## Arabidopsis thaliana At1g36320 (Uncharacterized protein)

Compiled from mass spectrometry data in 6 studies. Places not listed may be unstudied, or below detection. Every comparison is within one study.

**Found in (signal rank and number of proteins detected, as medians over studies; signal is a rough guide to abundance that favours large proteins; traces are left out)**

shoot — rank 2000 of 6100 (2 studies, 1500 to 2500)
seedling — rank 3600 of 5800 (3 studies, 2200 to 3700)

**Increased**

whole seedlings of Arabidopsis thaliana Col-0 grown 3 days in the dark; 24 h white light vs 0 h (etiolated): 1.7-fold (n=3)
whole seedlings of Arabidopsis thaliana Col-0 grown 3 days in the dark; 48 h white light vs 0 h (etiolated): 2.6-fold (n=3)
whole seedlings of Arabidopsis thaliana Col-0 grown 3 days in the dark; 72 h white light vs 0 h (etiolated): 3.5-fold (n=3)
whole seedlings of Arabidopsis thaliana Col-0 grown 3 days in the dark; 96 h white light vs 0 h (etiolated): 3.6-fold (n=3)

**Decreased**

Arabidopsis thaliana Col-0 plants; carbon starvation vs control with carbon: quantified only in control (n=4)
Arabidopsis thaliana Col-0 plants; nitrogen starvation vs control with nitrogen: 2.7-fold (n=4)
Arabidopsis thaliana plants; carbon starvation vs control with carbon, in atg5 knockout: quantified only in atg5 control (n=4)
Arabidopsis thaliana plants; nitrogen starvation vs control with nitrogen, in atg5 knockout: 2.4-fold (n=4); this study has 3 more such comparisons